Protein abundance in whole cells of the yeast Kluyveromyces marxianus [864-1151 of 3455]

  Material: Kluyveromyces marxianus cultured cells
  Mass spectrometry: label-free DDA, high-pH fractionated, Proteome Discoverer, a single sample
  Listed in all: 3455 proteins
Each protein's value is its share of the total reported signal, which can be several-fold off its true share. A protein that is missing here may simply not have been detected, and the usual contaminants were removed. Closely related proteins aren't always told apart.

864. Enhancer of mRNA-decapping protein 3 (EDC3): 72 ppm
865. High-affinity glutamine permease (GNP1): 72 ppm
866. Mitochondrial import inner membrane translocase subunit TIM16 (PAM16): 72 ppm
867. ARF guanine-nucleotide exchange factor 2 (GEA2): 71 ppm
868. Protein ATP11 (ATP11): 71 ppm
869. Importin subunit beta-1 (KAP95): 71 ppm
870. Chromatin structure-remodeling complex subunit RSC2 (RSC2): 71 ppm
871. Lysophospholipase (PLB): 71 ppm
872. Histidinol-phosphate aminotransferase (HIS5): 71 ppm
873. Pumilio homology domain family member 6 (PUF6): 70 ppm
874. Uncharacterized protein YBR255C-A (KLMA_50464): 70 ppm
875. Imidazole glycerol phosphate synthase hisHF (HIS7): 70 ppm
876. 26S proteasome regulatory subunit RPN11 (RPN11): 70 ppm
877. 60S acidic ribosomal protein P1-alpha (RPP1A): 70 ppm
878. Ribose-phosphate pyrophosphokinase 1 (PRS1): 70 ppm
879. Nuclear cap-binding protein complex subunit 1 (CBC1): 70 ppm
880. ATP synthase subunit K (KLMA_60137): 70 ppm
881. Lipoyl synthase, mitochondrial (KLMA_50031): 69 ppm
882. Calcium/calmodulin-dependent protein kinase II (CMK2): 69 ppm
883. Hsp90 co-chaperone Cdc37 (CDC37): 69 ppm
884. Medium-chain fatty acid ethyl ester synthase/esterase 2 (EHT1): 69 ppm
885. Glycerol-3-phosphate O-acyltransferase 1 (SCT1): 69 ppm
886. Trehalose-6-phosphate synthase (TPS1): 69 ppm
887. CDP-diacylglycerol--serine O-phosphatidyltransferase (CHO1): 69 ppm
888. U6 snRNA-associated Sm-like protein LSm4 (LSM4): 68 ppm
889. tRNA (guanine(26)-N(2))-dimethyltransferase (TRM1): 68 ppm
890. 37S ribosomal protein MRP17 (MRP17): 68 ppm
891. Single-stranded DNA-binding protein RIM1 (RIM1): 68 ppm
892. 54S ribosomal protein L17 (MRPL17): 68 ppm
893. 54S ribosomal protein L33 (MRPL33): 68 ppm
894. Conserved hypothetical membrane protein (KLMA_30630): 67 ppm
895. Phosphatidylinositol transfer protein SFH5 (SFH5): 67 ppm
896. Reduced viability upon starvation protein 161 (RVS161): 67 ppm
897. Serine/threonine-protein kinase GIN4 (GIN4): 67 ppm
898. 54S ribosomal protein IMG1 (IMG1): 67 ppm
899. SCO (SCO1): 67 ppm
900. Translation initiation factor eIF-2B subunit epsilon (GCD6): 67 ppm
901. Probable alpha-1,6-mannosyltransferase MNN11 (MNN11): 66 ppm
902. Dihydroorotase (URA4): 66 ppm
903. DNA-binding protein RAP1 (RAP1): 65 ppm
904. Uncharacterized protein (SHE10): 65 ppm
905. Nucleolar complex protein 2 (NOC2): 65 ppm
906. RNA polymerase-associated protein LEO1 (LEO1): 64 ppm
907. Seventh homolog of septin 1 (SHS1): 64 ppm
908. Cap-associated protein CAF20 (CAF20): 64 ppm
909. Bromodomain-containing factor 1 (BDF1): 64 ppm
910. 54S ribosomal protein L40 (MRPL40): 64 ppm
911. Uncharacterized protein YMR315W (KLMA_40010): 63 ppm
912. 54S ribosomal protein L20 (MRPL20): 63 ppm
913. Protein RMD9 (RMD9): 63 ppm
914. D-arabinono-1 (ALO1): 63 ppm
915. U6 snRNA-associated Sm-like protein LSm2 (LSM2): 63 ppm
916. C-8 sterol isomerase (ERG2): 63 ppm
917. Catalase (CTA1): 63 ppm
918. Acyl-CoA-binding protein,ACBP (ACB1): 63 ppm
919. Proteasome-interacting protein CIC1 (CIC1): 63 ppm
920. Glycolipid transfer protein (Plekha8): 63 ppm
921. V-type proton ATPase subunit C (VMA5): 63 ppm
922. 37S ribosomal protein MRP1 (MRP1): 62 ppm
923. 54S ribosomal protein L28 (MRPL28): 62 ppm
924. DnaJ-like protein 1 (DJP1): 62 ppm
925. Dolichyl-diphosphooligosaccharide--protein glycosyltransferase subunit 1 (OST1): 62 ppm
926. Mannan polymerase complexes subunit MNN9 (MNN9): 62 ppm
927. UPF0659 protein YMR090W (KLMA_60159): 62 ppm
928. Malate dehydrogenase (MDH2): 62 ppm
929. 54S ribosomal protein L11 (MRPL11): 62 ppm
930. U3 small nucleolar RNA-associated protein 5 (UTP5): 62 ppm
931. ATP-dependent bile acid permease (YBT1): 61 ppm
932. ATP-dependent RNA helicase DOB1 (MTR4): 61 ppm
933. 37S ribosomal protein S12 (MRPS12): 61 ppm
934. Mannan polymerase II complex ANP1 subunit (ANP1): 61 ppm
935. Uncharacterized phosphatase YNL010W (KLMA_30150): 61 ppm
936. Protein SEY1 (SEY1): 61 ppm
937. Protein PET10 (PET10): 61 ppm
938. 37S ribosomal protein YMR-31 (KLMA_60405): 61 ppm
939. Ribosome biogenesis protein RLP24 (RLP24): 61 ppm
940. Heat shock protein 70 homolog LHS1 (LHS1): 61 ppm
941. A-factor-processing enzyme (STE23): 61 ppm
942. V-type proton ATPase subunit (VMA6): 61 ppm
943. Acyl-CoA desaturase (OLE1): 60 ppm
944. 54S ribosomal protein L49 (MRPL49): 60 ppm
945. Ubiquitin-binding protein CUE5 (CUE5): 60 ppm
946. Hsp70 nucleotide exchange factor FES1 (FES1): 60 ppm
947. Serine/threonine-protein phosphatase (PPT1): 60 ppm
948. Structural maintenance of chromosomes protein (SMC1): 60 ppm
949. Heat shock protein SSQ1 (SSQ1): 60 ppm
950. Translation machinery-associated protein 20 (TMA20): 60 ppm
951. Mitochondrial-processing peptidase subunit beta (MAS1): 60 ppm
952. Nucleolar GTP-binding protein 2 (NOG2): 59 ppm
953. NET1-associated nuclear protein 1 (NAN1): 59 ppm
954. U3 small nucleolar RNA-associated protein 21 (UTP21): 59 ppm
955. Transcription regulatory protein SNF12 (RSC6): 59 ppm
956. Mitochondrial fission 1 protein (FIS1): 59 ppm
957. Ribosome quality control complex subunit 2 (TAE2): 59 ppm
958. Acetyltransferases (ppr1): 59 ppm
959. Cytochrome b2 (CYB2): 58 ppm
960. Ribosome biogenesis protein MAK21 (MAK21): 58 ppm
961. 54S ribosomal protein IMG2 (IMG2): 58 ppm
962. Succinate dehydrogenase assembly factor 2, mitochondrial (EMI5): 58 ppm
963. Cytochrome P450 61 (cyp524A1): 58 ppm
964. Periodic tryptophan protein 1 (PWP1): 58 ppm
965. Non-specific serine/threonine protein kinase (YPK1): 57 ppm
966. DnaJ homolog 1 (dnaJ): 57 ppm
967. Zf-C2H2 super family protein (AZF1): 57 ppm
968. Uncharacterized protein YLR301W (HRI1): 57 ppm
969. Beta-glucan synthesis-associated protein KRE6 (KRE6): 57 ppm
970. Protein FMP52 (FMP52): 57 ppm
971. 54S ribosomal protein L19 (rplK): 57 ppm
972. Very-long-chain 3-oxoacyl-CoA reductase (KLMA_30357): 57 ppm
973. Uncharacterized mitochondrial hydrolase FMP41 (FMP41): 57 ppm
974. Transcription elongation factor S-II (DST1): 57 ppm
975. Inorganic phosphate transporter PHO86 (PHO86): 56 ppm
976. Mitochondrial import inner membrane translocase subunit TIM14 (PAM18): 56 ppm
977. Transcription factor IWS1 (IWS1): 56 ppm
978. UPF0615 protein YJL123C (MTC1): 56 ppm
979. Serine palmitoyltransferase 1 (LCB1): 56 ppm
980. Uncharacterized protein YKR043C (SHB17): 56 ppm
981. DUF1279 super family (NAT2): 56 ppm
982. Aminopeptidase (TMA108): 56 ppm
983. NADPH-dependent 1-acyldihydroxyacetone phosphate reductase (AYR1): 56 ppm
984. Uncharacterized protein (DCS1): 56 ppm
985. Eukaryotic translation initiation factor 2A (KLMA_30627): 56 ppm
986. Elongation of fatty acids protein (SUR4): 55 ppm
987. Alpha-1,3-mannosyltransferase ALG2 (ALG2): 55 ppm
988. Myosin-1 (MYO1): 55 ppm
989. AP-1 complex subunit gamma (APL4): 55 ppm
990. Probable E3 ubiquitin-protein ligase TOM1 (TOM1): 55 ppm
991. SUMO-conjugating enzyme UBC9 (Chain 1-158) (P63279ups): 55 ppm
992. D-amino-acid oxidase (dao1): 54 ppm
993. Nucleoporin NUP57 (NUP57): 54 ppm
994. Vacuolar transporter chaperone 2 (VTC2): 54 ppm
995. Uncharacterized protein YMR086W (KLMA_20154): 54 ppm
996. RNA polymerase-associated protein RTF1 (RTF1): 54 ppm
997. Ribosome biogenesis protein RPF2 (RPF2): 54 ppm
998. Serine/threonine-protein kinase HRK1 (HRK1): 54 ppm
999. DNA-directed RNA polymerase I subunit RPA49 (RPA49): 54 ppm
1000. SAM50-like protein SpAC17C9.06 (KLMA_20617): 54 ppm
1001. Multisubstrate pseudouridine synthase 7 (PUS7): 54 ppm
1002. 30S ribosomal protein S10 (KLMA_40120): 54 ppm
1003. NADH-cytochrome b5 reductase (PGA3): 54 ppm
1004. Mitochondrial membrane protein YJL062W-A (KLMA_50074): 54 ppm
1005. Ribosome biogenesis protein BMS1 (BMS1): 53 ppm
1006. Assembly factor CBP4 (CBP4): 53 ppm
1007. ADP-ribosylation factor GTPase-activating protein GLO3 (GLO3): 53 ppm
1008. NAD-specific glutamate dehydrogenase (GDH2): 53 ppm
1009. Succinate-semialdehyde dehydrogenase (gabD): 53 ppm
1010. Serine palmitoyltransferase 2 (LCB2): 53 ppm
1011. Rab proteins geranylgeranyltransferase component A (MRS6): 53 ppm
1012. Actin cytoskeleton-regulatory complex protein END3 (END3): 53 ppm
1013. Epsin-3 (ENT3): 53 ppm
1014. UDP-N-acetylglucosamine pyrophosphorylase (QRI1): 53 ppm
1015. ER-derived vesicles protein ERV46 (ERV46): 52 ppm
1016. Protein CAF40 (CAF40): 52 ppm
1017. KNR4/SMI1 homolog (KLMA_60054): 52 ppm
1018. Lanosterol 14-alpha demethylase (CYP707A7): 52 ppm
1019. Protein BZZ1 (BZZ1): 52 ppm
1020. ATP-dependent helicase NAM7 (NAM7): 52 ppm
1021. tRNA (guanine-N(7)-)-methyltransferase (TRM8): 52 ppm
1022. Putative elongation factor 1 gamma homolog (CAM1): 52 ppm
1023. GLC7-interacting protein 3 (GIP3): 51 ppm
1024. 26S protease regulatory subunit 6A (RPT5): 51 ppm
1025. Protein GCN20 (GCN20): 51 ppm
1026. DNA-binding protein REB1 (REB1): 51 ppm
1027. Hexose transporter 2 (KHT2): 51 ppm
1028. Signal recognition particle receptor subunit alpha homolog (SRP101): 51 ppm
1029. Glucan 1,3-beta-glucosidase (KLMA_10234): 51 ppm
1030. Ribosome biogenesis protein BRX1 (BRX1): 51 ppm
1031. KH domain-containing protein YLL032C (KLMA_20435): 51 ppm
1032. 54S ribosomal protein L13 (MRPL13): 51 ppm
1033. Protein ATP12 (ATP12): 50 ppm
1034. DUF1708 domain-containing protein (KLMA_60467): 50 ppm
1035. Retinol-binding protein 4 (Chain 19-201) (P02753ups): 50 ppm
1036. rRNA-processing protein EBP2 (EBP2): 50 ppm
1037. Ammonium transporter (MEP2): 50 ppm
1038. E3 ubiquitin protein ligase (BRE1): 50 ppm
1039. AMP deaminase (AMD1): 50 ppm
1040. Malic enzyme (MAE1): 50 ppm
1041. Methionyl-tRNA synthetase (MSM1): 50 ppm
1042. Protein SBE2 (SBE2): 50 ppm
1043. UBX domain-containing protein 1 (SHP1): 50 ppm
1044. Probable inosine-5'-monophosphate dehydrogenase IMD4 (IMD3): 50 ppm
1045. Ubiquitin carboxyl-terminal hydrolase (UBP6): 50 ppm
1046. RNA polymerase II transcriptional coactivator SUB1 (SUB1): 50 ppm
1047. Vacuolar protein-sorting-associated protein 36 (VPS36): 50 ppm
1048. IBN_N super family (SXM1): 49 ppm
1049. MICOS complex subunit (MOS2): 49 ppm
1050. Protein SOF1 (DCAF13): 49 ppm
1051. Nucleoporin ASM4 (ASM4): 49 ppm
1052. Proteasome component PRE3 (PRE3): 49 ppm
1053. 37S ribosomal protein MRP21 (KLMA_70151): 49 ppm
1054. Cytochrome b (COB): 49 ppm
1055. High mobility group protein 1 (HMO1): 49 ppm
1056. Protein HGH1 (HGH1): 49 ppm
1057. GTPase-activating protein BEM2/IPL2 (BEM2): 49 ppm
1058. sphingolipid C(9)-methyltransferase (KLMA_10030): 49 ppm
1059. Cell division control protein 53 (CDC53): 49 ppm
1060. Pre-rRNA-processing protein ESF1 (ESF1): 49 ppm
1061. Uncharacterized protein YLR257W (KLMA_30367): 49 ppm
1062. Ribosome biogenesis protein ERB1 (ERB1): 48 ppm
1063. Cytochrome b-c1 complex subunit 8 (QCR8): 48 ppm
1064. 54S ribosomal protein MRP49 (MRP49): 48 ppm
1065. Oligomycin resistance ATP-dependent permease YOR1 (YOR1): 48 ppm
1066. RHO GTPase-activating protein RGD1 (RGD1): 48 ppm
1067. Uncharacterized protein RSN1 (RSN1): 48 ppm
1068. ERAD-associated E3 ubiquitin-protein ligase component HRD3 (HRD3): 48 ppm
1069. Protein SIS1 (DNAJB13): 48 ppm
1070. Protein TTP1 (MNN2): 48 ppm
1071. Copper transport protein CTR1 (CTR1): 48 ppm
1072. Pyrroline-5-carboxylate reductase (PRO3): 48 ppm
1073. GTP-binding protein RHO3 (RHO3): 48 ppm
1074. Delta(24(24(1)))-sterol reductase (ERG4): 48 ppm
1075. V-type proton ATPase subunit a (VPH1): 48 ppm
1076. Mitochondrial respiratory chain complexes assembly protein AFG3 (AFG3): 48 ppm
1077. Importin alpha re-exporter (CSE1): 48 ppm
1078. General negative regulator of transcription subunit 3 (NOT3): 47 ppm
1079. Nucleolar protein 13 (NOP13): 47 ppm
1080. ATP-dependent RNA helicase MSS116 (MSS116): 47 ppm
1081. 37S ribosomal protein MRP4 (MRP4): 47 ppm
1082. Ribosomal protein VAR1 (VAR1): 47 ppm
1083. Multifunctional fusion protein (KLMA_30424): 47 ppm
1084. Ribosome biogenesis protein NOP53 (NOP53): 47 ppm
1085. Probable 2-methylcitrate dehydratase (PDH1): 47 ppm
1086. AP complex subunit beta (APL2): 47 ppm
1087. ADP-ribosylation factor GTPase-activating protein GCS1 (GCS1): 47 ppm
1088. Cell division control protein 11 (CDC11): 47 ppm
1089. 37S ribosomal protein S8 (MRPS8): 47 ppm
1090. DNA-directed RNA polymerase II subunit RPB4 (RPB4): 47 ppm
1091. Transcription factor BAF1 (ABF1): 47 ppm
1092. Glycosidase (UTR2): 46 ppm
1093. Probable mannosyltransferase MNT2 (MNT2): 46 ppm
1094. 54S ribosomal protein L51 (MRPL51): 46 ppm
1095. Structural maintenance of chromosomes protein (SMC2): 46 ppm
1096. Putative glycosyltransferase HOC1 (HOC1): 46 ppm
1097. V-type proton ATPase subunit G (VMA10): 46 ppm
1098. Uncharacterized ATP-dependent helicase FUN30 (FUN30): 46 ppm
1099. ATP-dependent permease MDL1 (MDL1): 46 ppm
1100. Serine/threonine-protein kinase RIO2 (RIO2): 46 ppm
1101. AP-1 complex subunit mu-1-I (APM1): 46 ppm
1102. Uncharacterized protein YMR295C (KLMA_10497): 46 ppm
1103. Aminomethyltransferase (GCV1): 46 ppm
1104. Siroheme biosynthesis protein MET8 (MET8): 46 ppm
1105. Signal recognition particle SEC65 subunit (SEC65): 46 ppm
1106. SED5-binding protein 3 (SFB3): 46 ppm
1107. Probable prolyl-tRNA synthetase (AIM10): 46 ppm
1108. Thymidylate synthase (CDC21): 46 ppm
1109. Proteasome endopeptidase complex (PRE6): 46 ppm
1110. 40S ribosomal protein MRP2 (KLMA_70269): 46 ppm
1111. Translocation protein SEC62 (SEC62): 46 ppm
1112. Mitochondrial ATPase complex subunit ATP10 (ATP10): 46 ppm
1113. Protein SPA2 (SPA2): 45 ppm
1114. Protein transport protein SEC22 (SEC22): 45 ppm
1115. Vacuolar protein-sorting-associated protein 46 (DID2): 45 ppm
1116. Pre-rRNA-processing protein PNO1 (PNO1): 45 ppm
1117. Mitochondrial inner membrane i-AAA protease supercomplex subunit MGR3 (MGR3): 45 ppm
1118. Uncharacterized oxidoreductase YIR035C (KLMA_40364): 45 ppm
1119. Uridine nucleosidase (URH1): 45 ppm
1120. Purine nucleoside phosphorylase (PNP1): 45 ppm
1121. Golgi apparatus membrane protein TVP18 (TVP18): 45 ppm
1122. Uncharacterized GTP-binding protein YGR173W (RBG2): 45 ppm
1123. Mitochondrial import inner membrane translocase subunit TIM10 (TIM10): 45 ppm
1124. F-actin-capping protein subunit alpha (CAP1): 45 ppm
1125. UPF0652 protein (KLMA_10737): 45 ppm
1126. Rho (Ras homology) family (ced-10): 45 ppm
1127. 37S ribosomal protein S28 (KLMA_40239): 45 ppm
1128. Deoxyuridine 5'-triphosphate nucleotidohydrolase (DUT1): 45 ppm
1129. 1,3-beta-glucan synthase component FKS3 (FKS3): 44 ppm
1130. Uncharacterized membrane protein YNL320W (KLMA_80391): 44 ppm
1131. Uncharacterized protein (KLMA_50300): 44 ppm
1132. Ribose-phosphate pyrophosphokinase 5 (PRS5): 44 ppm
1133. 1-acyl-sn-glycerol-3-phosphate acyltransferase (SLC1): 44 ppm
1134. Uncharacterized protein YOR051C (ETT1): 44 ppm
1135. Uncharacterized protein (KLMA_50456): 44 ppm
1136. Nucleoporin NUP2 (NUP2): 44 ppm
1137. LAS seventeen-binding protein 5 (LSB5): 44 ppm
1138. Translation machinery-associated protein 64 (TMA64): 44 ppm
1139. Translocation protein SEC66 (SEC66): 44 ppm
1140. Translation initiation factor eIF-2B subunit beta (GCD7): 44 ppm
1141. ACPS domain-containing protein (ABP140): 44 ppm
1142. Casein kinase I homolog RAG8 (RAG8): 43 ppm
1143. Glycosidase (CRH1): 43 ppm
1144. Phosphoacetylglucosamine mutase (PCM1): 43 ppm
1145. mRNA transport regulator MTR10 (MTR10): 43 ppm
1146. Nucleolar protein 16 (NOP16): 43 ppm
1147. Translocation protein SEC72 (SEC72): 43 ppm
1148. 4-nitrophenylphosphatase (PHO13): 43 ppm
1149. Uncharacterized transporter YHL008C (KLMA_60323): 43 ppm
1150. Transcription initiation factor TFIID subunit 12 (TAF12): 43 ppm
1151. glucan endo-1,3-beta-D-glucosidase (KLMA_70011): 43 ppm